## SH3GLB1 Endophilin-B1, Sus scrofa

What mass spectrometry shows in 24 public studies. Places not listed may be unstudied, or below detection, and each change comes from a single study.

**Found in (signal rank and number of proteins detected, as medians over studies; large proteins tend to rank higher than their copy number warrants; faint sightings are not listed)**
- sperm; #430 of 1500 (2 studies, 360 to 500)
- lung; #920 of 4600 (1 study)
- sperm; #560 of 1700 (1 study)
- fermented sausage (Sus scrofa with Lactococcus lactis); #710 of 1900 (1 study)
- left ventricle; #1200 of 5000 (1 study)
- pancreatic ductal organoids; #1600 of 8300 (1 study)
- right ventricle; #1300 of 5000 (1 study)
- lung lower lobe; #1100 of 3200 (1 study)
- heart left ventricle; #1100 of 3500 (1 study)
- pancreas; #1600 of 6500 (2 studies, 1300 to 1800)
- distal colon; #1100 of 3200 (1 study)
- lung upper lobe; #1100 of 2900 (1 study)
- endometrium; #1500 of 5100 (1 study)
- longissimus dorsi muscle; #1500 of 5100 (1 study)
- airway leukocytes; #1000 of 2400 (1 study)
- right atrium; #1600 of 5200 (1 study)
- skeletal muscle; #1200 of 3000 (1 study)
- lung; #1400 of 4200 (2 studies, 1000 to 1800)
- left atrium; #1600 of 5200 (1 study)
- duodenum; #1300 of 3500 (1 study)
- caudate nucleus; #1600 of 5100 (1 study)
- cerebral cortex; #1600 of 4600 (1 study)
- granulosa cells; #1700 of 4300 (1 study)
- cecum; #1600 of 3500 (1 study)
- stomach fundus; #1400 of 2400 (1 study)
- anterior pituitary cells; #2400 of 6400 (1 study)
- stomach pylorus; #1800 of 3000 (1 study)
- peripheral blood mononuclear cells; #1900 of 2800 (1 study)
- liver; #2600 of 5600 (1 study)
- pituitary gland; #3700 of 6400 (1 study)

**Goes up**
- 360 days vs 60 days of age — backfat of Ningxiang barrow pigs — 1.3x (n=3)